**Disks large-associated protein 5 (I79_006242) in Cricetulus griseus [G3H7B2]**

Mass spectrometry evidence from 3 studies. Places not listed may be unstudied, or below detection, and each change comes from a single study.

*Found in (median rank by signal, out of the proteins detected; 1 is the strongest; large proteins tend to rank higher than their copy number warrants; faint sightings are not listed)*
  CHO-K1 cells | rank 1500 of 4400 (3 studies, 1400 to 2800)
  CHO-K1GS cells | rank 3300 of 4700 (1 study)

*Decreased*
  non-antibody-producing CHO-K1GS cells grown in shake-flask culture; stationary phase (168 h) vs exponential growth phase (96 h): quantified only in Exponential (n=4)